Title: Arabidopsis thaliana spsa1 mutant versus Col-0 wild-type leaf proteins under control conditions

This compares rosette leaves of the spsa1 T-DNA mutant, which lacks sucrose-phosphate synthase A1, with those of wild-type Col-0. Both were grown for 42 days at 50 µmol/m²/s light, 12 h days and 22/18 °C, and sampled 3 h into the light period.

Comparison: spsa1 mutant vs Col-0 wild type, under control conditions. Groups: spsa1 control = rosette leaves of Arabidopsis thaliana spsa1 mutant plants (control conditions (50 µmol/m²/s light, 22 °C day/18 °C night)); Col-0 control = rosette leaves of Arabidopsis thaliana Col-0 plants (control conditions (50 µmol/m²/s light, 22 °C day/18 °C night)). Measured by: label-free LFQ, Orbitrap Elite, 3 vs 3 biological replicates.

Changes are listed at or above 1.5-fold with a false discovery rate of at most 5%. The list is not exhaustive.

Of 1338 proteins tested, 1 was higher and none lower in “spsa1 control” than in “Col-0 control”.

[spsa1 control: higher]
HSP70-2/HSP70-18 (Heat shock 70 kDa protein 2): 3.3×, 3/3 agree.

One protein passes the test: the cytosolic chaperone HSP70-2 is higher in the mutant. HSP70 is a general stress-responsive protein that also rises when wild-type plants are chilled under high light, so this difference does not point to a specific consequence of losing sucrose-phosphate synthase.